Title: AGER (Advanced glycosylation end product-specific receptor), Homo sapiens

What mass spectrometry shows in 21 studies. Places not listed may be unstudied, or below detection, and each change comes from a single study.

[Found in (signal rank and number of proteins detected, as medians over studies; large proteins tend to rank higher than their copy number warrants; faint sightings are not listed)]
- lung  rank 130 of 3100 (9 studies, middle half 87 to 260)
- alveoli  rank 140 of 1400 (1 study)
- thrombus  rank 360 of 2300 (1 study)
- blood  rank 420 of 950 (1 study)
- lung tumor  rank 1600 of 5700 (4 studies, 920 to 2900)
- lung alveoli  rank 910 of 1700 (1 study)
- bronchoalveolar lavage fluid  rank 1900 of 4600 (1 study)
- epithelium overlying fibroblastic foci  rank 1600 of 2500 (1 study)
- MelJuSo cells  rank 4100 of 6700 (1 study)

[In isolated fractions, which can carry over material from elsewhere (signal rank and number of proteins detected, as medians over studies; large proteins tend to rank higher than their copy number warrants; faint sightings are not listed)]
- lung, insoluble fraction  rank 150 of 1400 (1 study)
- lung, soluble fraction  rank 200 of 2300 (1 study)
- lung, extracellular vesicles  rank 200 of 1800 (1 study)

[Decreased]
- idiopathic pulmonary fibrosis vs control [lung tissue biopsies from adult patients]: 16× (n=11)
- lung adenocarcinoma vs matched adjacent normal lung [surgically resected lung tissue from lung adenocarcinoma patients]: 9× (n=22)
- lung tumor vs normal tumor-adjacent tissue [lung tissue of non-small cell lung cancer patients]: 23× (n=25)
- idiopathic pulmonary fibrosis vs non-ILD control [insoluble ECM fraction of human lung tissue]: 92× (n=5)
- idiopathic pulmonary fibrosis vs non-ILD control [soluble protein fraction of human lung tissue]: 99× (n=5)

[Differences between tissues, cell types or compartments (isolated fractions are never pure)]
- epithelium overlying fibroblastic foci vs IPF alveoli [laser-capture microdissected formalin-fixed lung tissue from humans]: 9× lower (n=11)
- fibroblastic foci vs IPF alveoli [laser-capture microdissected formalin-fixed lung tissue from humans]: 15× lower (n=12)
- blood vessels vs alveoli [laser-microdissected formalin-fixed paraffin-embedded lung sections from people with idiopathic pulmonary fibrosis]: 12× lower (n=3)